== VTN (SMB domain-containing protein) in Felis catus ==

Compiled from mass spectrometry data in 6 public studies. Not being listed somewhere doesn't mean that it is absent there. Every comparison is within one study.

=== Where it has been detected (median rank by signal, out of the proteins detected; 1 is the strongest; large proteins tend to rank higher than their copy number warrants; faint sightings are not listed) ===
* blood serum [rank 62 of 860 (2 studies, 44 to 80)]
* urine [rank 88 of 200 (1 study)]
* connective tissue [rank 280 of 1800 (1 study)]
* renal medulla [rank 470 of 2400 (1 study)]
* renal cortex [rank 720 of 2600 (1 study)]
* skeletal muscle [rank 1100 of 2100 (1 study)]

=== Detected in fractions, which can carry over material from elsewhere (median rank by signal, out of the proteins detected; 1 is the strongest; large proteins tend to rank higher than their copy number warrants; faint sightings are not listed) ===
* kidney, amyloid fibril extract [rank 43 of 390 (1 study)]